Title: Pseudomonas putida trmJ tRNA (cytidine/uridine-2'-O-)-methyltransferase TrmJ

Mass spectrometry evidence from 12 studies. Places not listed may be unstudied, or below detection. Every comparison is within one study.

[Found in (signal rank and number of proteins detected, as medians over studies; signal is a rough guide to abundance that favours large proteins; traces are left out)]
- cultured cells | rank 1100 of 2100 (11 studies, middle half 1100 to 1300)

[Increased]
- gacA E197K and fabB L77P double mutant vs parental strain, both grown in 100 mM acetate, in genome-reduced Pseudomonas putida KT2440 SEM1.4 cells grown on acetate minimal medium: 2.2× (n=4)

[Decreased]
- acetate vs glucose as carbon source, in Pseudomonas putida KT2440 wild-type strain cultures: 2.4× (n=3)
- 24 h vs 8 h in deepwell plates, in Pseudomonas putida KT2440 engineered strain 2595: 1.6× (n=3)
- CRISPRi PP_0368+PP_0528+PP_0812 vs control strain, in Pseudomonas putida KT2440 CRISPRi strains engineered for isoprenol production: 3× (n=3)
- CRISPRi PP_0812+PP_0813 vs control strain, in Pseudomonas putida KT2440 CRISPRi strains engineered for isoprenol production: 2.3× (n=3)